Flavobacterium johnsoniae nuoF (NADH-quinone oxidoreductase subunit F)

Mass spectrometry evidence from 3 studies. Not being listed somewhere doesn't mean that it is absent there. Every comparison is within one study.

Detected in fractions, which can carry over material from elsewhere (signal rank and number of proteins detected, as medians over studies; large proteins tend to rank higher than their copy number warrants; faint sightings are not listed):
• cultured cells, membranes	#78 of 1700 (2 studies, 71 to 85)
• cultured cells, soluble fraction	#150 of 2400 (1 study)
• cultured cells, culture medium	#240 of 1200 (1 study)
• cultured cells, outer membrane	#460 of 1800 (1 study)